OPG185 – Protein OPG185 in Vaccinia virus

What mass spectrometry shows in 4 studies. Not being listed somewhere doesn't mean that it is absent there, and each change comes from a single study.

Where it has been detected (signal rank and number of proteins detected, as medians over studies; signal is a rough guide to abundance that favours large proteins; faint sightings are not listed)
  HFFF-TERT fibroblasts (Homo sapiens with Vaccinia virus); rank 2900 of 6500 (2 studies, 2800 to 3000)
  THP-1 macrophages (Homo sapiens with Vaccinia virus); rank 3500 of 7200 (1 study)

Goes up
  vaccinia virus 6 h vs 18 h mock [human HFFF-TERT fibroblasts]: 2.4x (n=3)
  vaccinia virus 8 h vs 18 h mock [human HFFF-TERT fibroblasts]: 7x (n=3)
  vaccinia virus 12 h vs 18 h mock [human HFFF-TERT fibroblasts]: 19x (n=3)
  vaccinia virus 18 h vs 18 h mock [human HFFF-TERT fibroblasts]: 36x (n=3)
  vaccinia virus infection (18 h) vs mock [human HFFF-TERT fibroblasts, cell-surface glycoprotein enrichment]: 42x (n=2)
  MVA infection (2 h) vs mock-infected [human HFFF-TERT telomerase-immortalised foreskin fibroblasts]: 4.8x (n=2)
  MVA infection (4 h) vs mock-infected [human HFFF-TERT telomerase-immortalised foreskin fibroblasts]: 7.7x (n=2)
  MVA infection (8 h) vs mock-infected [human HFFF-TERT telomerase-immortalised foreskin fibroblasts]: 12x (n=2)
  MVA infection (12 h) vs mock-infected [human HFFF-TERT telomerase-immortalised foreskin fibroblasts]: 14x (n=2); this study has 2 more such comparisons
  vvDD-IL15 vaccinia virus infection vs mock [human PANC-1 pancreatic carcinoma cells]: 6.7x (n=4)
  vvDD-IL2 vaccinia virus infection vs mock [human PANC-1 pancreatic carcinoma cells]: 5.9x (n=4)
  MVA infection (4 h) vs mock-infected (4 h) [PMA-differentiated human THP-1 macrophages]: 64x (n=2)
  MVA infection (12 h) vs mock-infected (12 h) [PMA-differentiated human THP-1 macrophages]: 120x (n=2)
  MVA infection with cytosine arabinoside (12 h) vs mock-infected (12 h) [PMA-differentiated human THP-1 macrophages]: 120x (n=2)

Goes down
  MG132 (from 2 h after infection) vs no MG132, in vaccinia virus infection at 12 h [human HFFF-TERT fibroblasts]: 3.1x (n=3)